TAF9B, Transcription initiation factor TFIID subunit 9B in Homo sapiens

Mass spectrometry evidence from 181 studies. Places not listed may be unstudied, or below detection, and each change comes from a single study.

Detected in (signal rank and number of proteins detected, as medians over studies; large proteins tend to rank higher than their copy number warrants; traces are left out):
* LNCaP AI cells	rank 880 of 6700 (1 study)
* HMy2.C1R cells	rank 1500 of 7700 (1 study)
* soleus muscle	rank 1400 of 5800 (1 study)
* T-ALL cells	rank 2500 of 7500 (1 study)
* DU145 cells	rank 2300 of 6000 (1 study)
* CHLA-266 cells	rank 1600 of 2700 (1 study)
* MOLT-4 cells	rank 2600 of 6100 (1 study)
* OV81.2 cells	rank 3000 of 7200 (1 study)
* neural progenitor cells	rank 3100 of 7500 (2 studies, 2300 to 3800)
* pluripotent stem cells	rank 2700 of 5600 (1 study)
* HEK293 cells	rank 3400 of 7700 (15 studies, middle half 3200 to 4300)
* medulloblastoma tumor	rank 3600 of 8300 (1 study)
* Flp-In 293 cells	rank 3400 of 7700 (1 study)
* CD8+ CAR-T cells	rank 3100 of 6400 (1 study)
* SW620 cells	rank 3300 of 6800 (2 studies, 3200 to 3300)
* OV231 cells	rank 3400 of 7200 (1 study)
* A549 cells	rank 3600 of 8000 (4 studies, 3000 to 5200)
* VCaP cells	rank 3500 of 7100 (1 study)
* CD4+ T cells	rank 3700 of 7700 (2 studies, 3300 to 4000)
* HEK293 Flp-In cells	rank 3800 of 8400 (1 study)
* T cells	rank 2800 of 4400 (1 study)
* HAP1 cells	rank 3600 of 7200 (7 studies, 2300 to 4800)
* MAST109 cells	rank 3900 of 8700 (1 study)
* K562 cells	rank 3700 of 7400 (4 studies, 1800 to 4800)
* stem cell-derived islets	rank 3000 of 4700 (1 study)
* LX-2 cells	rank 3700 of 7300 (2 studies, 3200 to 4300)
* Mast97 cells	rank 4100 of 8700 (1 study)
* SUM159PT cells	rank 3600 of 6400 (1 study)
* U2OS cells	rank 4200 of 8700 (1 study)
* HL-60 cells	rank 3500 of 5900 (1 study)
* MM.1S cells	rank 3500 of 6100 (2 studies, 3400 to 3700)
* KCNR cells	rank 4400 of 8700 (1 study)
* KM12 cells	rank 3900 of 6700 (1 study)
* T47D cells	rank 3800 of 6400 (2 studies, 3300 to 4300)
* LNCaP cells	rank 3900 of 6700 (3 studies, 2200 to 5600)
* medulloblastoma	rank 4200 of 7700 (2 studies, 3500 to 4900)
* PANC-1 cells	rank 4300 of 7800 (1 study)
* UM-UC-3 cells	rank 3500 of 5200 (1 study)
* SH-SY5Y cells	rank 4400 of 8400 (5 studies, 3500 to 5700)
* 22Rv1 cells	rank 4100 of 7300 (1 study)
* SK-N-BE(2) cells	rank 4000 of 6800 (2 studies, 3100 to 4900)
* SEM cells	rank 4400 of 8100 (1 study)
* AML cells	rank 3800 of 6000 (1 study)
* cerebral organoids	rank 4300 of 7700 (2 studies, 3900 to 4700)
* OVCAR-3 cells	rank 4600 of 8700 (2 studies, 3100 to 6100)
* prostate cancer cells	rank 4900 of 9600 (1 study)
* MCF7 and T47D cells	rank 4300 of 7400 (1 study)
* Merkel cell carcinoma xenograft tumor (Homo sapiens with Mus musculus)	rank 5200 of 11000 (1 study)
* mesangial cells	rank 4200 of 6800 (1 study)
* HEK293T cells	rank 4200 of 6700 (14 studies, middle half 3000 to 4400)
* A549-hACE2 cells	rank 4200 of 6700 (1 study)
* umbilical vein endothelial cells	rank 4100 of 6500 (1 study)
* MIA PaCa-2 cells	rank 4500 of 7700 (2 studies, 4500 to 4600)
* A549-hACE2 cells (Homo sapiens with Severe acute respiratory syndrome coronavirus 2)	rank 4200 of 6700 (1 study)
* induced pluripotent stem cells	rank 4600 of 7900 (5 studies, 3400 to 6100)
* BE(2)-C cells	rank 4500 of 7400 (1 study)
* MCF7 cells	rank 4500 of 7500 (6 studies, 3400 to 5000)
* cancer cell lines	rank 4200 of 6600 (1 study)
* HaCaT cells (Homo sapiens with Human alphaherpesvirus 1)	rank 4000 of 5800 (1 study)
* HCT116 cells	rank 5000 of 9300 (2 studies, 4300 to 5800)
* iPSC-derived cardiac cells	rank 4300 of 6800 (1 study)
* A375 cells	rank 4700 of 8000 (3 studies, 3900 to 5800)
* HepG2 cells	rank 4700 of 7700 (2 studies, 2900 to 6400)
* MFM223 and MDA-MB-231 cells	rank 4400 of 6900 (1 study)
* 1321N1 cells	rank 5600 of 11000 (1 study)
* SW480 cells	rank 5000 of 8800 (2 studies, 4200 to 5800)
* TIG-3 cells	rank 4400 of 6700 (1 study)
* embryonic stem cells	rank 4800 of 8000 (2 studies, 4300 to 5400)
* NCI-H660 cells	rank 5300 of 9500 (1 study)
* HUVEC	rank 5200 of 8900 (2 studies, 4600 to 5800)
* iPSC-derived cardiomyocytes	rank 4400 of 6500 (3 studies, 3000 to 4500)
* MDA-MB-468 cells	rank 5200 of 8800 (2 studies, 3900 to 6500)
* gastric cancer cell lines	rank 4800 of 7500 (1 study)
* Jurkat cells	rank 4900 of 7500 (3 studies, 4400 to 5300)
* iPSC-derived astrocytes (Homo sapiens with JC polyomavirus)	rank 4900 of 7600 (1 study)
* EBC-1 cells	rank 4800 of 7100 (1 study)
* exocrine pancreas	rank 4700 of 6700 (1 study)
* DLD-1 cells	rank 5500 of 9300 (2 studies, 4800 to 6200)
* SNU-C5 cells (Homo sapiens with Escherichia coli)	rank 5500 of 9100 (1 study)
* BT-549 cells	rank 4800 of 7000 (1 study)
* SNU-C5 cells	rank 5200 of 8000 (1 study)
* HaCaT cells	rank 5100 of 7700 (2 studies, 4000 to 6200)
* BLM cells	rank 5100 of 7700 (1 study)
* NCI-H2030 cells	rank 5200 of 7900 (1 study)
* Huh7 cells	rank 5600 of 9100 (2 studies, 4300 to 6900)
* KYSE-270 cells	rank 5400 of 8300 (1 study)
* embryoid bodies	rank 5700 of 9000 (1 study)
* lentoid bodies	rank 5600 of 8700 (1 study)
* HT-29 cells	rank 5500 of 8300 (2 studies, 5000 to 5900)
* PC-3 cells	rank 5700 of 9000 (1 study)
* Flp-In T-REx 293 cells	rank 5500 of 8300 (1 study)
* trophectoderm-like cells	rank 5700 of 8600 (1 study)
* RC-K8 cells	rank 5400 of 7800 (1 study)
* OPM-2 cells	rank 5500 of 8100 (1 study)
* MDA-MB-231 cells	rank 5900 of 9300 (2 studies, 5800 to 6100)
* T-REx-293 cells	rank 5800 of 8900 (1 study)
* NB1 cells	rank 5600 of 8300 (2 studies, 4600 to 6700)
* foreskin fibroblasts	rank 5900 of 8800 (1 study)
* ovarian tumor	rank 5900 of 8900 (1 study)
* mobilized peripheral blood CD34+ cells	rank 5800 of 8300 (1 study)
* COR-L24 cells	rank 5900 of 8500 (1 study)
* brain endothelial cells	rank 5900 of 8500 (1 study)
* aortic endothelial cells	rank 6000 of 8600 (1 study)
* SK-MEL-28 cells	rank 7000 of 11000 (1 study)
* LS180 cells	rank 7000 of 11000 (1 study)

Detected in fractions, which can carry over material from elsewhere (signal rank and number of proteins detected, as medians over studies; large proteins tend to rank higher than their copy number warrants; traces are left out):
* HEK293F cells, nucleus	rank 1400 of 5100 (1 study)

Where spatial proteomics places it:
* nucleus	NCI-H2009 cells, Flp-In 293 cells, CFBE41o- cells
* nucleus, including speckles	NCI-H322 cells
* high-density nucleosol, including ribosome	U251 cells

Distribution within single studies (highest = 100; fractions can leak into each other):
* bone cancer cell lines 100, autonomic ganglia cancer cell lines 81, large intestine cancer cell lines 75, breast cancer cell lines 73, down to pleura cancer cell lines 26
* HCC1569 cells 100, MCF7 cells 80, HCC1954 cells 71, HCC1187 cells 69, down to BT-549 cells 43
* embryonic stem cells 100, embryoid bodies 81, foreskin fibroblasts 55

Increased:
* 22Rv1 prostate cancer cells vs benign RWPE-1 cells, both in MEM — human 22Rv1 prostate cancer cells vs human RWPE-1 benign prostate epithelial cells — 2.3-fold (n=3)
* 8 uM Bortezomib (4 h) vs untreated, senescent cells — human IMR90 lung fibroblasts — 1.6-fold (n=4)
* day 6 vs day 0 of neuronal differentiation — H9 human embryonic stem cells differentiating into induced neurons by NGN2 induction — 1.3-fold (n=2)
* day 10 vs day 0 of neuronal differentiation — H9 human embryonic stem cells differentiating into induced neurons by NGN2 induction — 1.4-fold (n=2)
* day 12 vs day 0 of neuronal differentiation — H9 human embryonic stem cells differentiating into induced neurons by NGN2 induction — 1.4-fold (n=2)
* iPSC 201B7 vs parental dermal fibroblasts — human induced pluripotent stem cells 201B7 vs human dermal fibroblasts HDF1388 in culture — quantified only in iPSC (n=3)
* large cell neuroendocrine carcinoma vs adenocarcinoma — early-stage non-small cell lung cancer tumours — 1.5-fold (n=10)
* long-term estrogen-deprived (LTED) cells in their own estrogen-free medium vs parental cells in normal medium — human MCF7 breast cancer cells — 1.7-fold (n=3)
* tamoxifen-resistant (TAMR) cells with 4-hydroxytamoxifen vs parental cells in normal medium — human MCF7 breast cancer cells — 1.7-fold (n=3)
* PC3 prostate cancer cells vs benign RWPE-1 cells, both in MEM — human PC3 prostate cancer cells vs human RWPE-1 benign prostate epithelial cells — 1.6-fold (n=3)
* differentiated vs undifferentiated, wild type — human SH-SY5Y neuroblastoma cells — 2.1-fold (n=3)
* H2O2 (60 min) vs untreated — chromatin fraction of human U2OS cells — 1.5-fold (n=4)

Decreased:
* auxin-induced UPF1 depletion (24 h) vs DMSO — human HCT116 cells with auxin-inducible degron-tagged UPF1 — 1.5-fold (n=4)
* HA-tagged Orf9b expression vs mock, in TOM70 knockdown cells — human HEK293 cells grown on galactose medium — quantified only in KD mock (n=4)
* FOXRED1 knockout vs wild type — human HEK293T cells — 1.8-fold (n=3)
* Torin2 (24 h) vs DMSO — human HMC3 microglial cells — 1.5-fold (n=3)
* PHD2 and GSTP1 double knockout vs control — human HT29 colorectal cancer cells — 1.6-fold (n=3)
* replicative senescent vs proliferative — total lysate of human IMR90 lung fibroblasts — 1.7-fold (n=4)
* serum starvation (0.01% FBS, 1 day) vs complete medium — proliferative early-passage human IMR90 lung fibroblasts — 1.5-fold (n=3)
* replicative senescence vs proliferative — human IMR90 lung fibroblasts — 1.5-fold (n=4)
* Ngn2-induced neurons (18 days) vs hiPSCs — human hiPSC-derived Ngn2-induced neurons vs human hiPSCs — 1.8-fold (n=2)
* day 7 of neuronal induction vs undifferentiated iPSCs — human iPSC-derived cells carrying doxycycline-inducible NGN2, cultured feeder-free — 1.5-fold (n=3)
* day 14 of neuronal induction vs undifferentiated iPSCs — human iPSC-derived cells carrying doxycycline-inducible NGN2, cultured feeder-free — 1.5-fold (n=3)
* day 60 vs day 5 of maturation, cTnC D65A mutant — human iPSC-derived cardiomyocytes — quantified only in D65A day 5 (n=3)
* iPSC-derived endothelial cells (day 21) vs undifferentiated iPSCs — human iPSC-derived endothelial cells vs human induced pluripotent stem cells — quantified only in iPSC (n=3)
* day 17 of differentiation vs day 0 iPSCs — human Ff-I01 iPSCs differentiated into hepatocyte-like cells in 2D culture — 2.4-fold (n=2)
* day 21 of differentiation vs day 0 iPSCs — human Ff-I01 iPSCs differentiated into hepatocyte-like cells in 2D culture — 3.4-fold (n=3)
* 10 nM R1881 vs ethanol vehicle — human LNCaP cells grown in charcoal-stripped serum medium — 1.6-fold (n=3)
* co-culture with neural progenitor cells vs spheroids alone — human MCF-7 breast cancer cells FACS-sorted from 3D spheroids — 1.3-fold (n=4)
* RMC-7977 (168 h) vs DMSO — human PANC-1 pancreatic cancer cells — 1.8-fold (n=3)
* day 59 duct-like organoids vs day 13 pancreatic progenitors — pancreatic cells differentiated in vitro from human embryonic stem cell line HUES8 — 1.5-fold (n=3)
* day 8 vs day 0 of neuronal induction, 2D culture — human ReNcell neural stem cells differentiated into neurons — 1.5-fold (n=2)
* day 18 vs day 0 of neuronal induction, 2D culture — human ReNcell neural stem cells differentiated into neurons — 1.3-fold (n=2)
* differentiation for 10 days vs undifferentiated, wild type — human SH-SY5Y neuroblastoma cells — 1.6-fold (n=3)
* hypoxia vs normoxia, both at pH 7.4 — human SW1222 colorectal cancer cells — 2.1-fold (n=3)

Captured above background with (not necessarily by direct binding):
* AMANZI G RNA pull-down vs sense control RNA pull-down — RNA pull-downs from nuclear extract of human cultured cells — 3-fold (n=3)
* TurboID-PARP7 pull-down vs parental cells without TurboID — streptavidin pull-downs of biotinylated proteins from human HAP1 cells — quantified only in TurboID-PARP7 (n=3)
* anti-IGF2BP3 pull-down vs control IgG, DMSO vehicle — anti-IGF2BP3 or control IgG immunoprecipitates from human HCT116 cells — quantified only in IGF2BP3 DMSO (n=3)
* anti-IGF2BP3 pull-down vs control IgG, tunicamycin — anti-IGF2BP3 or control IgG immunoprecipitates from human HCT116 cells — quantified only in IGF2BP3 tunicamycin (n=3)
* anti-IGF2BP3 pull-down with RNase wash vs control IgG, DMSO vehicle — anti-IGF2BP3 or control IgG immunoprecipitates from human HCT116 cells — quantified only in IGF2BP3 DMSO RNase (n=3)
* BirA*Flag-tLT330 pull-down vs BirA*Flag alone — streptavidin pull-downs from human HEK293 cells — 3-fold (n=3)
* BioID-Myc-EYA4 pull-down vs BioID-Myc alone — streptavidin pull-downs of biotinylated proteins from human HEK293T cells expressing BioID-Myc constructs — 2.8-fold (n=4)
* anti-GFP vs anti-IgG pull-down, cells expressing mRFP-Q74 and GFP-SPP — immunoprecipitates from human HEK293T cells — quantified only in anti-GFP, Q74+SPP (n=3)
* G4PID pull-down vs miniTurbo alone — streptavidin pull-downs from human HEK293T cells expressing miniTurbo — 10-fold (n=3)
* EMC1-myc (Bpa variants) pull-down vs empty vector control — anti-myc pull-downs from human HEK293T cells — 3.5-fold (n=4)
* FOXA2-BioID vs GFP-BioID — streptavidin pull-downs of BioID fusions from human NCI-H660 cells — quantified only in FOXA2 bait (n=3)

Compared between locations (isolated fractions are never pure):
* nucleus vs cytosol, resting cells — Homo sapiens CD4+ T cells — 5.2-fold higher (n=3)
* foreskin fibroblasts vs HS980 embryonic stem cells — Homo sapiens — 1.8-fold lower (n=3)
* nuclear vs cytoplasmic fraction, mock-infected — Homo sapiens foreskin fibroblasts — quantified only in Nucleus mock (n=3)
* nuclear fraction vs cytoplasmic fraction — Homo sapiens HEK293F cells — 9.9-fold higher (n=4)
* HepG2 cells vs PH5CH hepatocytes — Homo sapiens — 2.4-fold lower (n=3)

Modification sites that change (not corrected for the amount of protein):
* S147 phosphorylation (Q9HBM6): 10% serum (10 min) vs untreated — human DLD-1 cells — 1.5-fold higher (n=4)
* S147 phosphorylation (Q9HBM6): 10% serum (10 min) vs untreated — human HaCaT cells — 49-fold higher (n=4)
* S147 phosphorylation (Q9HBM6): glucagon vs vehicle — human hepatocellular carcinoma cells, phosphopeptide-enriched — 1.8-fold higher (n=4)
* S147 phosphorylation (Q9HBM6): SCF (30 min) vs untreated — human skin-derived mast cells cultured from skin — 2.6-fold higher (n=3)
* S147 phosphorylation (Q9HBM6): SCF (30 min) vs untreated — human skin-derived mast cells cultured from foreskin tissue — 2.6-fold higher (n=3)
* S147 phosphorylation (Q9HBM6): LB-100 (4 µM, 12 h) vs untreated — human SW-480 colorectal adenocarcinoma cells — 1.5-fold higher (n=4)
* S153 phosphorylation (Q9HBM6): copanlisib (24 h) vs vehicle control (24 h) — human pancreatic ductal adenocarcinoma cells — 1.8-fold higher (n=3)
* S153 phosphorylation (Q9HBM6): copanlisib plus subasumstat (24 h) vs vehicle control (24 h) — human pancreatic ductal adenocarcinoma cells — 1.7-fold higher (n=3)
* S153 and/or T157 phosphorylation (Q9HBM6): vvDD-IL2 vaccinia virus infection vs mock — human PANC-1 pancreatic carcinoma cells — 1.5-fold higher (n=4)
* T156 phosphorylation (Q9HBM6): 10% serum (10 min) vs untreated — human cardiac myocytes (HCM) in culture — 1.9-fold lower (n=4)
* T157 phosphorylation (Q9HBM6): copanlisib (24 h) vs vehicle control (24 h) — human pancreatic ductal adenocarcinoma cells — 1.7-fold higher (n=3)
* T157 phosphorylation (Q9HBM6): copanlisib plus subasumstat (24 h) vs vehicle control (24 h) — human pancreatic ductal adenocarcinoma cells — 1.6-fold higher (n=3)
* T174 phosphorylation (Q9HBM6): 10% serum (10 min) vs untreated — human DLD-1 cells — 1.6-fold higher (n=4)